Title: Proteins co-immunoprecipitating with mVenus-tagged phospho-site mutant CPEB1 (T171A, S177A) in mouse C2C12 myoblasts

CPEB1 binds cytoplasmic polyadenylation elements in mRNA 3′ UTRs and promotes translation of its targets by recruiting a cytoplasmic poly(A) polymerase. Its activity depends on phosphorylation. This version of CPEB1 carries alanine substitutions at threonine 171 and serine 177, so those two residues cannot be phosphorylated. Mouse C2C12 myoblasts were transiently transfected with the mutant fused to mVenus, and proteins pulled down with an anti-GFP antibody were compared with a control IgG pull-down.

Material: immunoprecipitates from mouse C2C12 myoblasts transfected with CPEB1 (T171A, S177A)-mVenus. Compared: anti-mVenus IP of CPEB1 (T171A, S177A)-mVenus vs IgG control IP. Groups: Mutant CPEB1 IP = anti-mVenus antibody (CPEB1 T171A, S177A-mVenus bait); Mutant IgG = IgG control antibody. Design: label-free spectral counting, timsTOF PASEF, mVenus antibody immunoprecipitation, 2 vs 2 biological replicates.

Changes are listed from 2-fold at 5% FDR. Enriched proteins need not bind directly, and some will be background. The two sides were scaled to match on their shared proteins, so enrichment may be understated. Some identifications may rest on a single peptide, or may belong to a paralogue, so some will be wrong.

Of 817 proteins tested, 12 were enriched.

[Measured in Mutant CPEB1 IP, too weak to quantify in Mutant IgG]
  Arhgef12, Rho guanine nucleotide exchange factor 12 [Q8R4H2] [2/2 replicates]
  Mtss1, Protein MTSS 1 [Q8R1S4] [2/2 replicates]
  Eif4a1, Eukaryotic initiation factor 4A-I [P60843] [2/2 replicates]
  Cpeb1, Cytoplasmic polyadenylation element-binding protein 1 [P70166] [2/2 replicates]
  Ahcy, Adenosylhomocysteinase [P50247] [2/2 replicates]
  Cstf2, Cleavage stimulation factor subunit 2 [Q8BIQ5] [2/2 replicates]
  Racgap1, Rac GTPase-activating protein 1 [Q9WVM1] [2/2 replicates]
  Capzb, F-actin-capping protein subunit beta [P47757] [2/2 replicates]
  Atg5, Autophagy protein 5 [Q99J83] [2/2 replicates]
  Cstf1, Cleavage stimulation factor subunit 1 [Q99LC2] [2/2 replicates]
  Strap, Serine-threonine kinase receptor-associated protein [Q9Z1Z2] [2/2 replicates]
  Psmd4, 26S proteasome non-ATPase regulatory subunit 4 [O35226] [2/2 replicates]

The mutant bait is recovered along with both cleavage stimulation factor subunits, CSTF1 and CSTF2, which act in mRNA 3′-end processing. Translation initiation factor EIF4A1, STRAP, CAPZB and the autophagy protein ATG5 are also captured. The bait was overexpressed and spectral counts are low, so single-detection hits should be read cautiously.